# F13A, Coagulation factor XIII A chain, Salmo salar [C0H9Z9]

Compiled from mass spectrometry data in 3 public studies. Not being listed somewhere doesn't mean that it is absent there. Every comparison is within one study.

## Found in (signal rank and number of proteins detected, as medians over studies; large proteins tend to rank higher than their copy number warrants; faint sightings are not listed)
blood plasma: #160 of 370 (1 study)
blood serum: #180 of 440 (1 study)
pituitary gland: #1900 of 9400 (1 study)
medulla oblongata: #4600 of 9100 (1 study)
cerebellum: #4700 of 9300 (1 study)
telencephalon: #5100 of 9700 (1 study)
optic tectum: #5600 of 9400 (1 study)